RPS21, 40S ribosomal protein S21 in Macaca fascicularis

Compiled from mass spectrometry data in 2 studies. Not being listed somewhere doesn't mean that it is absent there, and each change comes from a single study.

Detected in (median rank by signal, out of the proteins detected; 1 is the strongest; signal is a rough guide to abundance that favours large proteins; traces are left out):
cerebral cortex; no. 1800 of 5300 (1 study)
spinal cord; no. 1700 of 5200 (1 study)

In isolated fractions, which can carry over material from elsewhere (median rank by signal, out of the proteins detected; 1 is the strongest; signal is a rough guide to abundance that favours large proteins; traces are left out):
cerebral cortex, synaptosomes; no. 2100 of 7900 (1 study)